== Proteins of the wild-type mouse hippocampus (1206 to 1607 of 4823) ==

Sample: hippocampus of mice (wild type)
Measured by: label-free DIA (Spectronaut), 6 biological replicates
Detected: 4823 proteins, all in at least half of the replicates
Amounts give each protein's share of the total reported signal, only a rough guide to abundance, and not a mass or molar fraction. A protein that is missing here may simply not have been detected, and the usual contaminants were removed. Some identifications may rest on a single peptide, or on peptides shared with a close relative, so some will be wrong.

1206. Vps45, Vacuolar protein sorting-associated protein 45 — 95 ppm
1207. Dpp9, Dipeptidyl peptidase 9 — 95 ppm
1208. Efr3b, Protein EFR3 homolog B — 94 ppm
1209. Crkl, Crk-like protein — 94 ppm
1210. Ndufb1, NADH dehydrogenase [ubiquinone] 1 beta subcomplex subunit 1 — 94 ppm
1211. Chgb, Secretogranin-1 — 94 ppm
1212. Rpl23a, Large ribosomal subunit protein uL23 — 94 ppm
1213. Map1s, Microtubule-associated protein 1S — 94 ppm
1214. Lgals1, Galectin-1 — 94 ppm
1215. Hdgf, Hepatoma-derived growth factor — 93 ppm
1216. Eif3e, Eukaryotic translation initiation factor 3 subunit E — 93 ppm
1217. Ddx6, Probable ATP-dependent RNA helicase DDX6 — 93 ppm
1218. Sub1, Activated RNA polymerase II transcriptional coactivator p15 — 93 ppm
1219. Cdv3, Protein CDV3 — 93 ppm
1220. Ap1m1, AP-1 complex subunit mu-1 — 93 ppm
1221. Glg1, Golgi apparatus protein 1 — 92 ppm
1222. Pip4k2b, Phosphatidylinositol 5-phosphate 4-kinase type-2 beta — 92 ppm
1223. Hdhd2, Haloacid dehalogenase-like hydrolase domain-containing protein 2 — 92 ppm
1224. Rheb, GTP-binding protein Rheb — 92 ppm
1225. Elfn2, Protein phosphatase 1 regulatory subunit 29 — 92 ppm
1226. Fah, Fumarylacetoacetase — 92 ppm
1227. Tpp2, Tripeptidyl-peptidase 2 — 92 ppm
1228. Bsn, Protein bassoon — 92 ppm
1229. Tanc2, Protein TANC2 — 92 ppm
1230. Tpp1, Tripeptidyl-peptidase 1 — 92 ppm
1231. Abraxas2, BRISC complex subunit Abraxas 2 — 92 ppm
1232. Rpl26, Large ribosomal subunit protein uL24 — 91 ppm
1233. Set, Protein SET — 91 ppm
1234. Fn3krp, Ketosamine-3-kinase — 91 ppm
1235. Gdap1, Ganglioside-induced differentiation-associated protein 1 — 91 ppm
1236. Rab11b, Ras-related protein Rab-11B — 91 ppm
1237. Srgap2, SLIT-ROBO Rho GTPase-activating protein 2 — 91 ppm
1238. Nceh1, Neutral cholesterol ester hydrolase 1 — 90 ppm
1239. Fxyd7, FXYD domain-containing ion transport regulator 7 — 90 ppm
1240. Crip2, Cysteine-rich protein 2 — 90 ppm
1241. C1qbp, Complement component 1 Q subcomponent-binding protein, mitochondrial — 90 ppm
1242. Btbd17, BTB/POZ domain-containing protein 17 — 90 ppm
1243. Pdap1, 28 kDa heat- and acid-stable phosphoprotein — 90 ppm
1244. Grin2a, Glutamate receptor ionotropic, NMDA 2A — 90 ppm
1245. Rplp1, Large ribosomal subunit protein P1 — 90 ppm
1246. Lrpap1, Alpha-2-macroglobulin receptor-associated protein — 90 ppm
1247. Aspa, Aspartoacylase — 89 ppm
1248. Marcks, Myristoylated alanine-rich C-kinase substrate — 89 ppm
1249. Hsd17b8, (3R)-3-hydroxyacyl-CoA dehydrogenase — 89 ppm
1250. Pmpca, Mitochondrial-processing peptidase subunit alpha — 89 ppm
1251. Rcc2, Protein RCC2 — 89 ppm
1252. Rpl31, Large ribosomal subunit protein eL31 — 89 ppm
1253. Lars1, Leucine--tRNA ligase, cytoplasmic — 89 ppm
1254. Snrpd3, Small nuclear ribonucleoprotein Sm D3 — 89 ppm
1255. Ist1, IST1 homolog — 89 ppm
1256. Gsn, Gelsolin — 88 ppm
1257. Ap1s1, AP-1 complex subunit sigma-1A — 88 ppm
1258. Sord, Sorbitol dehydrogenase — 88 ppm
1259. Phpt1, 14 kDa phosphohistidine phosphatase — 88 ppm
1260. Mtx2, Metaxin-2 — 88 ppm
1261. Fbxo41, F-box only protein 41 — 88 ppm
1262. Mat2b, Methionine adenosyltransferase 2 subunit beta — 88 ppm
1263. Tenm4, Teneurin-4 — 88 ppm
1264. Rab3b, Ras-related protein Rab-3B — 88 ppm
1265. Cat, Catalase — 88 ppm
1266. Psph, Phosphoserine phosphatase — 87 ppm
1267. Sms, Spermine synthase — 87 ppm
1268. Psmb7, Proteasome subunit beta type-7 — 87 ppm
1269. Tpd52l2, Tumor protein D54 — 87 ppm
1270. Itpr1, Inositol 1,4,5-trisphosphate-gated calcium channel ITPR1 — 87 ppm
1271. Mydgf, Myeloid-derived growth factor — 87 ppm
1272. Pcyt2, Ethanolamine-phosphate cytidylyltransferase — 87 ppm
1273. Rps26, Small ribosomal subunit protein eS26 — 87 ppm
1274. Grk2, Beta-adrenergic receptor kinase 1 — 87 ppm
1275. Tagln2, Transgelin-2 — 87 ppm
1276. Ubr4, E3 ubiquitin-protein ligase UBR4 — 86 ppm
1277. Adsl, Adenylosuccinate lyase — 86 ppm
1278. Mrtfb, Myocardin-related transcription factor B — 86 ppm
1279. Pafah1b1, Platelet-activating factor acetylhydrolase IB subunit beta — 86 ppm
1280. Akr1e2, 1,5-anhydro-D-fructose reductase — 86 ppm
1281. Rap1a, Ras-related protein Rap-1A — 86 ppm
1282. Nwd2, NACHT and WD repeat domain-containing protein 2 — 86 ppm
1283. Bub3, Mitotic checkpoint protein BUB3 — 86 ppm
1284. Ncln, BOS complex subunit NCLN — 86 ppm
1285. Grpel1, GrpE protein homolog 1, mitochondrial — 85 ppm
1286. Dnajc11, DnaJ homolog subfamily C member 11 — 85 ppm
1287. Stub1, E3 ubiquitin-protein ligase CHIP — 85 ppm
1288. Nagk, N-acetyl-D-glucosamine kinase — 85 ppm
1289. Iars1, Isoleucine--tRNA ligase, cytoplasmic — 85 ppm
1290. Uchl3, Ubiquitin carboxyl-terminal hydrolase isozyme L3 — 84 ppm
1291. Nucb1, Nucleobindin-1 — 84 ppm
1292. Abat, 4-aminobutyrate aminotransferase, mitochondrial — 84 ppm
1293. Ndufb2, NADH dehydrogenase [ubiquinone] 1 beta subcomplex subunit 2, mitochondrial — 84 ppm
1294. Dbt, Lipoamide acyltransferase component of branched-chain alpha-keto acid dehydrogenase complex, mitochondrial — 84 ppm
1295. Shfl, Shiftless antiviral inhibitor of ribosomal frameshifting protein homolog — 84 ppm
1296. Prune1, Exopolyphosphatase PRUNE1 — 84 ppm
1297. Sarnp, SAP domain-containing ribonucleoprotein — 84 ppm
1298. Rnps1, RNA-binding protein with serine-rich domain 1 — 83 ppm
1299. Exoc2, Exocyst complex component 2 — 83 ppm
1300. Fxyd6, FXYD domain-containing ion transport regulator 6 — 83 ppm
1301. Scg3, Secretogranin-3 — 83 ppm
1302. Slc30a3, Probable proton-coupled zinc antiporter SLC30A3 — 83 ppm
1303. Dhrs1, Dehydrogenase/reductase SDR family member 1 — 83 ppm
1304. Krt8, Keratin, type II cytoskeletal 8 — 82 ppm
1305. Cdh2, Cadherin-2 — 82 ppm
1306. Elp1, Elongator complex protein 1 — 82 ppm
1307. Uba2, SUMO-activating enzyme subunit 2 — 82 ppm
1308. Txndc17, Thioredoxin domain-containing protein 17 — 81 ppm
1309. Mrpl12, Large ribosomal subunit protein bL12m — 81 ppm
1310. Vps11, Vacuolar protein sorting-associated protein 11 homolog — 81 ppm
1311. Acaca, Acetyl-CoA carboxylase 1 — 81 ppm
1312. Plpp3, Phospholipid phosphatase 3 — 81 ppm
1313. Kiaa1549, UPF0606 protein KIAA1549 — 81 ppm
1314. Gmppb, Mannose-1-phosphate guanylyltransferase catalytic subunit beta — 81 ppm
1315. Wasf3, Actin-binding protein WASF3 — 81 ppm
1316. Gltp, Glycolipid transfer protein — 81 ppm
1317. Gnpda1, Glucosamine-6-phosphate deaminase 1 — 81 ppm
1318. Pdpr, Pyruvate dehydrogenase phosphatase regulatory subunit, mitochondrial — 81 ppm
1319. Stum, Protein stum homolog — 81 ppm
1320. Clstn1, Calsyntenin-1 — 80 ppm
1321. Cab39, Calcium-binding protein 39 — 80 ppm
1322. Nae1, NEDD8-activating enzyme E1 regulatory subunit — 80 ppm
1323. Cpne1, Copine-1 — 80 ppm
1324. Cntnap2, Contactin-associated protein-like 2 — 80 ppm
1325. Acss1, Acetyl-coenzyme A synthetase 2-like, mitochondrial — 80 ppm
1326. Macroh2a2, Core histone macro-H2A.2 — 80 ppm
1327. Endod1, Endonuclease domain-containing 1 protein — 80 ppm
1328. Ubqln2, Ubiquilin-2 — 80 ppm
1329. Bcl2l13, Bcl-2-like protein 13 — 79 ppm
1330. Ndufv3, NADH dehydrogenase [ubiquinone] flavoprotein 3, mitochondrial — 79 ppm
1331. Ppp6r2, Serine/threonine-protein phosphatase 6 regulatory subunit 2 — 79 ppm
1332. Csnk2a2, Casein kinase II subunit alpha' — 79 ppm
1333. Gabarapl2, Gamma-aminobutyric acid receptor-associated protein-like 2 — 79 ppm
1334. Tbc1d10b, TBC1 domain family member 10B — 79 ppm
1335. Syne1, Nesprin-1 — 79 ppm
1336. Mpp3, MAGUK p55 subfamily member 3 — 79 ppm
1337. Adprh, ADP-ribosylhydrolase ARH1 — 78 ppm
1338. Pycr2, Pyrroline-5-carboxylate reductase 2 — 78 ppm
1339. Nln, Neurolysin, mitochondrial — 78 ppm
1340. Grm3, Metabotropic glutamate receptor 3 — 78 ppm
1341. Tspan2, Tetraspanin-2 — 78 ppm
1342. Cdipt, CDP-diacylglycerol--inositol 3-phosphatidyltransferase — 77 ppm
1343. Bcr, Breakpoint cluster region protein — 77 ppm
1344. Tmem11, Transmembrane protein 11, mitochondrial — 77 ppm
1345. Atp5mj, ATP synthase F(0) complex subunit j, mitochondrial — 77 ppm
1346. Synpr, Synaptoporin — 77 ppm
1347. Mtx1, Metaxin-1 — 77 ppm
1348. Flna, Filamin-A — 77 ppm
1349. Ube2v2, Ubiquitin-conjugating enzyme E2 variant 2 — 77 ppm
1350. Msn, Moesin — 77 ppm
1351. Ptprn2, Receptor-type tyrosine-protein phosphatase N2 — 77 ppm
1352. Ufd1, Ubiquitin recognition factor in ER-associated degradation protein 1 — 76 ppm
1353. Abcb7, Iron-sulfur clusters transporter ABCB7, mitochondrial — 76 ppm
1354. Clic4, Chloride intracellular channel protein 4 — 76 ppm
1355. Nrn1, Neuritin — 76 ppm
1356. Drg2, Developmentally-regulated GTP-binding protein 2 — 76 ppm
1357. Them4, Acyl-coenzyme A thioesterase THEM4 — 76 ppm
1358. Fkbp3, Peptidyl-prolyl cis-trans isomerase FKBP3 — 76 ppm
1359. Chmp4b, Charged multivesicular body protein 4b — 76 ppm
1360. Aplp1, Amyloid beta precursor like protein 1 — 76 ppm
1361. Gria3, Glutamate receptor 3 — 76 ppm
1362. Naa30, N-alpha-acetyltransferase 30 — 76 ppm
1363. Ppp3ca, Protein phosphatase 3 catalytic subunit alpha — 76 ppm
1364. Hcfc1, Host cell factor 1 — 76 ppm
1365. Timm44, Mitochondrial import inner membrane translocase subunit TIM44 — 76 ppm
1366. Faah, Fatty-acid amide hydrolase 1 — 75 ppm
1367. Hook3, Protein Hook homolog 3 — 75 ppm
1368. Cep170b, Centrosomal protein of 170 kDa protein B — 75 ppm
1369. Ggt7, Glutathione hydrolase 7 — 75 ppm
1370. Abce1, ATP-binding cassette sub-family E member 1 — 75 ppm
1371. Snta1, Alpha-1-syntrophin — 75 ppm
1372. Ank1, Ankyrin-1 — 75 ppm
1373. Lrrc57, Leucine-rich repeat-containing protein 57 — 75 ppm
1374. Afdn, Afadin — 75 ppm
1375. Nomo1, BOS complex subunit NOMO1 — 75 ppm
1376. Coro2a, Coronin-2A — 75 ppm
1377. Alg2, Alpha-1,3/1,6-mannosyltransferase ALG2 — 75 ppm
1378. Nap1l4, Nucleosome assembly protein 1-like 4 — 75 ppm
1379. Epdr1, Mammalian ependymin-related protein 1 — 74 ppm
1380. Snrpa, U1 small nuclear ribonucleoprotein A — 74 ppm
1381. Exoc1, Exocyst complex component 1 — 74 ppm
1382. Mtmr1, Phosphatidylinositol-3-phosphate phosphatase MTMR1 — 74 ppm
1383. Gclc, Glutamate--cysteine ligase catalytic subunit — 74 ppm
1384. Cstb, Cystatin-B — 74 ppm
1385. Nudt21, Cleavage and polyadenylation specificity factor subunit 5 — 74 ppm
1386. Hnrnpa2b1, Heterogeneous nuclear ribonucleoproteins A2/B1 — 73 ppm
1387. Gng4, Guanine nucleotide-binding protein G(I)/G(S)/G(O) subunit gamma-4 — 73 ppm
1388. Atp6v1g1, V-type proton ATPase subunit G 1 — 73 ppm
1389. Rps5, Small ribosomal subunit protein uS7 — 73 ppm
1390. Tenm2, Teneurin-2 — 73 ppm
1391. Tfrc, Transferrin receptor protein 1 — 73 ppm
1392. Acy1, Aminoacylase-1 — 73 ppm
1393. Sh3gl3, Endophilin-A3 — 73 ppm
1394. Map2k2, Dual specificity mitogen-activated protein kinase kinase 2 — 73 ppm
1395. Cops5, COP9 signalosome complex subunit 5 — 73 ppm
1396. Nif3l1, NIF3-like protein 1 — 73 ppm
1397. Paip1, Polyadenylate-binding protein-interacting protein 1 — 73 ppm
1398. Tomm22, Mitochondrial import receptor subunit TOM22 homolog — 73 ppm
1399. Pfdn6, Prefoldin subunit 6 — 72 ppm
1400. Ddost, Dolichyl-diphosphooligosaccharide--protein glycosyltransferase 48 kDa subunit — 72 ppm
1401. Slc2a1, Solute carrier family 2, facilitated glucose transporter member 1 — 72 ppm
1402. Atxn10, Ataxin-10 — 72 ppm
1403. Adam11, Disintegrin and metalloproteinase domain-containing protein 11 — 72 ppm
1404. Cenpv, Centromere protein V — 72 ppm
1405. Ptpn9, Tyrosine-protein phosphatase non-receptor type 9 — 72 ppm
1406. Rab4b, Ras-related protein Rab-4B — 72 ppm
1407. Pdk1, [Pyruvate dehydrogenase (acetyl-transferring)] kinase isozyme 1, mitochondrial — 72 ppm
1408. Nedd4, E3 ubiquitin-protein ligase NEDD4 — 71 ppm
1409. Anp32a, Acidic leucine-rich nuclear phosphoprotein 32 family member A — 71 ppm
1410. Rdx, Radixin — 71 ppm
1411. Begain, Brain-enriched guanylate kinase-associated protein — 71 ppm
1412. RTRAF, RNA transcription, translation and transport factor protein — 71 ppm
1413. Capn5, Calpain-5 — 71 ppm
1414. Ubl4a, Ubiquitin-like protein 4A — 71 ppm
1415. Ethe1, Persulfide dioxygenase ETHE1, mitochondrial — 71 ppm
1416. Pip4k2a, Phosphatidylinositol 5-phosphate 4-kinase type-2 alpha — 71 ppm
1417. Rpl28, Large ribosomal subunit protein eL28 — 71 ppm
1418. Cyld, Ubiquitin carboxyl-terminal hydrolase CYLD — 71 ppm
1419. Llgl1, Lethal(2) giant larvae protein homolog 1 — 71 ppm
1420. Rab11fip5, Rab11 family-interacting protein 5 — 71 ppm
1421. Apeh, Acylamino-acid-releasing enzyme — 71 ppm
1422. Acot11, Acyl-coenzyme A thioesterase 11 — 71 ppm
1423. Sort1, Sortilin — 70 ppm
1424. Dock3, Dedicator of cytokinesis protein 3 — 70 ppm
1425. Acadsb, Short/branched chain specific acyl-CoA dehydrogenase, mitochondrial — 70 ppm
1426. Hspa4l, Heat shock 70 kDa protein 4L — 70 ppm
1427. Padi2, Protein-arginine deiminase type-2 — 70 ppm
1428. Slc25a23, Mitochondrial adenyl nucleotide antiporter SLC25A23 — 70 ppm
1429. Cask, Peripheral plasma membrane protein CASK — 70 ppm
1430. Rpl7a, Large ribosomal subunit protein eL8 — 70 ppm
1431. Ufm1, Ubiquitin-fold modifier 1 — 69 ppm
1432. Exoc5, Exocyst complex component 5 — 69 ppm
1433. Snx4, Sorting nexin-4 — 69 ppm
1434. Ado, 2-aminoethanethiol dioxygenase — 69 ppm
1435. Kctd16, BTB/POZ domain-containing protein KCTD16 — 69 ppm
1436. Bles03, UPF0696 protein C11orf68 homolog — 69 ppm
1437. Arhgap35, Rho GTPase-activating protein 35 — 69 ppm
1438. Nfu1, NFU1 iron-sulfur cluster scaffold homolog, mitochondrial — 69 ppm
1439. Cnot1, CCR4-NOT transcription complex subunit 1 — 69 ppm
1440. Opa3, Optic atrophy 3 protein homolog — 69 ppm
1441. Snx6, Sorting nexin-6 — 69 ppm
1442. Tbca, Tubulin-specific chaperone A — 69 ppm
1443. Gspt1, Eukaryotic peptide chain release factor GTP-binding subunit ERF3A — 69 ppm
1444. Homer3, Homer protein homolog 3 — 69 ppm
1445. Pak3, Serine/threonine-protein kinase PAK 3 — 69 ppm
1446. Fermt2, Fermitin family homolog 2 — 68 ppm
1447. Map1lc3a, Microtubule-associated protein 1 light chain 3 alpha — 68 ppm
1448. Sgtb, Small glutamine-rich tetratricopeptide repeat-containing protein beta — 68 ppm
1449. Lmtk3, Serine/threonine-protein kinase LMTK3 — 68 ppm
1450. Polr2a, DNA-directed RNA polymerase II subunit RPB1 — 68 ppm
1451. FAM120A, Constitutive coactivator of PPAR-gamma-like protein 1 — 68 ppm
1452. Cdh13, Cadherin-13 — 68 ppm
1453. Phactr1, Phosphatase and actin regulator 1 — 68 ppm
1454. Ubfd1, Ubiquitin domain-containing protein UBFD1 — 68 ppm
1455. Coasy, Bifunctional coenzyme A synthase — 68 ppm
1456. Uba6, Ubiquitin-like modifier-activating enzyme 6 — 68 ppm
1457. Syn3, Synapsin-3 — 67 ppm
1458. Rpl18, Large ribosomal subunit protein eL18 — 67 ppm
1459. Atp6ap1, V-type proton ATPase subunit S1 — 67 ppm
1460. Oga, Protein O-GlcNAcase — 67 ppm
1461. Shroom2, Protein Shroom2 — 67 ppm
1462. Asl, Argininosuccinate lyase — 67 ppm
1463. Crat, Carnitine O-acetyltransferase — 67 ppm
1464. Ide, Insulin-degrading enzyme — 67 ppm
1465. Acan, Aggrecan core protein — 67 ppm
1466. Pitrm1, Presequence protease, mitochondrial — 67 ppm
1467. Eipr1, EARP and GARP complex-interacting protein 1 — 67 ppm
1468. Srrt, Serrate RNA effector molecule homolog — 67 ppm
1469. Ube2i, SUMO-conjugating enzyme UBC9 — 66 ppm
1470. Timm50, Mitochondrial import inner membrane translocase subunit TIM50 — 66 ppm
1471. Nck2, Cytoplasmic protein NCK2 — 66 ppm
1472. Dhx15, ATP-dependent RNA helicase DHX15 — 66 ppm
1473. Anxa3, Annexin A3 — 66 ppm
1474. Gorasp2, Golgi reassembly-stacking protein 2 — 66 ppm
1475. Eif2s2, Eukaryotic translation initiation factor 2 subunit 2 — 66 ppm
1476. Echdc1, Ethylmalonyl-CoA decarboxylase — 66 ppm
1477. Aip, AH receptor-interacting protein — 66 ppm
1478. Pak2, Serine/threonine-protein kinase PAK 2 — 66 ppm
1479. Dip2a, Disco-interacting protein 2 homolog A — 65 ppm
1480. Il3ra, Interleukin-3 receptor subunit alpha — 65 ppm
1481. Prpsap2, Phosphoribosyl pyrophosphate synthase-associated protein 2 — 65 ppm
1482. Brsk2, Serine/threonine-protein kinase BRSK2 — 65 ppm
1483. Adam23, Disintegrin and metalloproteinase domain-containing protein 23 — 65 ppm
1484. Mpp1, 55 kDa erythrocyte membrane protein — 65 ppm
1485. Ipo9, Importin-9 — 65 ppm
1486. Pnpo, Pyridoxine-5'-phosphate oxidase — 65 ppm
1487. Itgav, Integrin alpha-V — 65 ppm
1488. Snu13, NHP2-like protein 1 — 65 ppm
1489. Plxnb1, Plexin-B1 — 64 ppm
1490. Hnrnpll, Heterogeneous nuclear ribonucleoprotein L-like — 64 ppm
1491. Myg1, MYG1 exonuclease — 64 ppm
1492. Arfip2, Arfaptin-2 — 64 ppm
1493. Vbp1, Prefoldin subunit 3 — 64 ppm
1494. Rab33b, Ras-related protein Rab-33B — 64 ppm
1495. Arrb1, Beta-arrestin-1 — 64 ppm
1496. Scrn3, Secernin-3 — 64 ppm
1497. Anxa2, Annexin A2 — 64 ppm
1498. Abhd6, Monoacylglycerol lipase ABHD6 — 64 ppm
1499. Mdp1, Magnesium-dependent phosphatase 1 — 64 ppm
1500. Cul1, Cullin-1 — 63 ppm
1501. Lactb, Serine beta-lactamase-like protein LACTB, mitochondrial — 63 ppm
1502. Aldh4a1, Delta-1-pyrroline-5-carboxylate dehydrogenase, mitochondrial — 63 ppm
1503. Lrrc40, Leucine-rich repeat-containing protein 40 — 63 ppm
1504. Kgd4, Alpha-ketoglutarate dehydrogenase component 4 — 63 ppm
1505. Vps18, Vacuolar protein sorting-associated protein 18 homolog — 63 ppm
1506. Plcl1, Inactive phospholipase C-like protein 1 — 63 ppm
1507. Hsd17b12, Very-long-chain 3-oxoacyl-CoA reductase — 63 ppm
1508. Exog, Nuclease EXOG, mitochondrial — 63 ppm
1509. Nit1, Deaminated glutathione amidase — 63 ppm
1510. Ppt1, Palmitoyl-protein thioesterase 1 — 63 ppm
1511. Clcn6, H(+)/Cl(-) exchange transporter 6 — 63 ppm
1512. Slc27a4, Long-chain fatty acid transport protein 4 — 63 ppm
1513. Gnao1, Guanine nucleotide-binding protein G(o) subunit alpha — 63 ppm
1514. Eif3l, Eukaryotic translation initiation factor 3 subunit L — 63 ppm
1515. Sorcs2, VPS10 domain-containing receptor SorCS2 — 63 ppm
1516. Asns, Asparagine synthetase [glutamine-hydrolyzing] — 63 ppm
1517. Dync1i2, Cytoplasmic dynein 1 intermediate chain 2 — 62 ppm
1518. L2hgdh, L-2-hydroxyglutarate dehydrogenase, mitochondrial — 62 ppm
1519. Eif2s3x, Eukaryotic translation initiation factor 2 subunit 3, X-linked — 62 ppm
1520. Dnajc7, DnaJ homolog subfamily C member 7 — 62 ppm
1521. Lamc1, Laminin subunit gamma-1 — 62 ppm
1522. Ift22, Intraflagellar transport protein 22 homolog — 62 ppm
1523. Ewsr1, RNA-binding protein EWS — 62 ppm
1524. Eif5b, Eukaryotic translation initiation factor 5B — 62 ppm
1525. Tjp1, Tight junction protein 1 — 62 ppm
1526. Rangap1, Ran GTPase-activating protein 1 — 62 ppm
1527. Pfdn5, Prefoldin subunit 5 — 62 ppm
1528. Myh14, Myosin-14 — 62 ppm
1529. Rps17, Small ribosomal subunit protein eS17 — 62 ppm
1530. Gabrb3, Gamma-aminobutyric acid receptor subunit beta-3 — 62 ppm
1531. Fau, Ubiquitin-like FUBI-ribosomal protein eS30 fusion protein — 61 ppm
1532. Abcf2, ATP-binding cassette sub-family F member 2 — 61 ppm
1533. Eif4g3, Eukaryotic translation initiation factor 4 gamma 3 — 61 ppm
1534. Glrx5, Glutaredoxin-related protein 5, mitochondrial — 61 ppm
1535. Serpinb1a, Leukocyte elastase inhibitor A — 61 ppm
1536. Dgki, Diacylglycerol kinase iota — 61 ppm
1537. Vps13a, Intermembrane lipid transfer protein VPS13A — 61 ppm
1538. Fahd1, Oxaloacetate tautomerase FAHD1, mitochondrial — 61 ppm
1539. Prrt3, Proline-rich transmembrane protein 3 — 61 ppm
1540. Rps24, Small ribosomal subunit protein eS24 — 61 ppm
1541. Crtac1, Cartilage acidic protein 1 — 61 ppm
1542. Safb, Scaffold attachment factor B1 — 61 ppm
1543. Sparcl1, SPARC-like protein 1 — 61 ppm
1544. Tspan7, Tetraspanin-7 — 61 ppm
1545. Vwa5a, von Willebrand factor A domain-containing protein 5A — 61 ppm
1546. Flad1, FAD synthase — 60 ppm
1547. Cacna1e, Voltage-dependent R-type calcium channel subunit alpha-1E — 60 ppm
1548. Tars3, Threonine--tRNA ligase 2, cytoplasmic — 60 ppm
1549. Scn2b, Sodium channel regulatory subunit beta-2 — 60 ppm
1550. Wdr26, WD repeat-containing protein 26 — 60 ppm
1551. Fam120c, Constitutive coactivator of PPAR-gamma-like protein 2 — 60 ppm
1552. Grm7, Metabotropic glutamate receptor 7 — 60 ppm
1553. Wfs1, Wolframin — 60 ppm
1554. Rpl21, Large ribosomal subunit protein eL21 — 60 ppm
1555. Eif3d, Eukaryotic translation initiation factor 3 subunit D — 60 ppm
1556. Fry, Protein furry homolog — 60 ppm
1557. Trim32, E3 ubiquitin-protein ligase TRIM32 — 60 ppm
1558. Tomm40, Mitochondrial import receptor subunit TOM40 homolog — 60 ppm
1559. Pcyox1, Prenylcysteine oxidase 1 — 60 ppm
1560. Ndufab1, Acyl carrier protein, mitochondrial — 60 ppm
1561. Supv3l1, ATP-dependent RNA helicase SUPV3L1, mitochondrial — 60 ppm
1562. Nell2, Protein kinase C-binding protein NELL2 — 59 ppm
1563. Pafah1b3, Platelet-activating factor acetylhydrolase IB subunit alpha1 — 59 ppm
1564. Arf6, ADP-ribosylation factor 6 — 59 ppm
1565. Actr3b, Actin-related protein 3B — 59 ppm
1566. Uggt1, UDP-glucose:glycoprotein glucosyltransferase 1 — 59 ppm
1567. Snrpb/Snrpn, Small nuclear ribonucleoprotein-associated protein B — 59 ppm
1568. Dpm1, Dolichol-phosphate mannosyltransferase subunit 1 — 59 ppm
1569. Gcdh, Glutaryl-CoA dehydrogenase, mitochondrial — 59 ppm
1570. Pex5l, PEX5-related protein — 59 ppm
1571. Ptpra, Receptor-type tyrosine-protein phosphatase alpha — 59 ppm
1572. Fam98b, Protein FAM98B — 58 ppm
1573. Timm29, Mitochondrial import inner membrane translocase subunit Tim29 — 58 ppm
1574. Psmd7, 26S proteasome non-ATPase regulatory subunit 7 — 58 ppm
1575. Erlin2, Erlin-2 — 58 ppm
1576. S100b, Protein S100-B — 58 ppm
1577. Alad, Delta-aminolevulinic acid dehydratase — 58 ppm
1578. Rin1, Ras and Rab interactor 1 — 58 ppm
1579. Hspa1l, Heat shock 70 kDa protein 1-like — 58 ppm
1580. Rbm3, RNA-binding protein 3 — 58 ppm
1581. Ppp6c, Serine/threonine-protein phosphatase 6 catalytic subunit — 58 ppm
1582. Ppp1r21, Protein phosphatase 1 regulatory subunit 21 — 58 ppm
1583. Iqsec3, IQ motif and SEC7 domain-containing protein 3 — 58 ppm
1584. Plxna3, Plexin-A3 — 58 ppm
1585. Fis1, Mitochondrial fission 1 protein — 58 ppm
1586. Qars1, Glutamine--tRNA ligase — 58 ppm
1587. Armc1, Armadillo repeat-containing protein 1 — 58 ppm
1588. Etf1, Eukaryotic peptide chain release factor subunit 1 — 57 ppm
1589. Arfgap2, ADP-ribosylation factor GTPase-activating protein 2 — 57 ppm
1590. Actr10, Actin-related protein 10 — 57 ppm
1591. Tfam, Transcription factor A, mitochondrial — 57 ppm
1592. Manf, Mesencephalic astrocyte-derived neurotrophic factor — 57 ppm
1593. Calu, Calumenin — 57 ppm
1594. Stxbp6, Syntaxin-binding protein 6 — 57 ppm
1595. Prkacb, cAMP-dependent protein kinase catalytic subunit beta — 57 ppm
1596. Prpf8, Pre-mRNA-processing-splicing factor 8 — 57 ppm
1597. Gdpd1, Lysophospholipase D GDPD1 — 57 ppm
1598. Snrpg, Small nuclear ribonucleoprotein G — 57 ppm
1599. Shmt2, Serine hydroxymethyltransferase, mitochondrial — 57 ppm
1600. Ranbp3, Ran-binding protein 3 — 57 ppm
1601. Praf2, PRA1 family protein 2 — 57 ppm
1602. Atg7, Ubiquitin-like modifier-activating enzyme ATG7 — 57 ppm
1603. Stx6, Syntaxin-6 — 57 ppm
1604. Fth1, Ferritin heavy chain — 57 ppm
1605. Tagln, Transgelin — 57 ppm
1606. Mon2, Protein MON2 homolog — 57 ppm
1607. Ppp2ca, Serine/threonine-protein phosphatase 2A catalytic subunit alpha isoform — 57 ppm